OSJNBa0049B20.19 (Isocitrate dehydrogenase) in Oryza sativa

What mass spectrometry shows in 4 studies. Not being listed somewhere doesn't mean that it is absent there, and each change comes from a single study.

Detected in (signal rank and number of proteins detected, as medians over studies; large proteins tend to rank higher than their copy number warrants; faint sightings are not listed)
* leaf; rank 2500 of 7500 (3 studies, 530 to 4600)
* shoot (Oryza sativa with Rhizoctonia solani); rank 2600 of 4300 (1 study)
* shoot; rank 2700 of 4300 (1 study)